Title: Mus musculus BTB (POZ) domain-containing 2 (Btbd2)

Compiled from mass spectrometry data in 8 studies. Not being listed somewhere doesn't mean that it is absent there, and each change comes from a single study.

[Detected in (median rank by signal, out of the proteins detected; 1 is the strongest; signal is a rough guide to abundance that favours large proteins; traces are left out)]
mini-oocytes; no. 2000 of 6000 (1 study)
colon; no. 2900 of 7500 (1 study)
MIN6 cells; no. 3400 of 8300 (1 study)
embryonic stem cells; no. 4200 of 7200 (1 study)
neural progenitor cells; no. 4000 of 6300 (1 study)
thoracic aorta; no. 4900 of 7900 (1 study)
C2C12 cells; no. 4800 of 7200 (1 study)
brain; no. 6200 of 11000 (1 study)
liver; no. 6500 of 11000 (1 study)
kidney; no. 6500 of 11000 (1 study)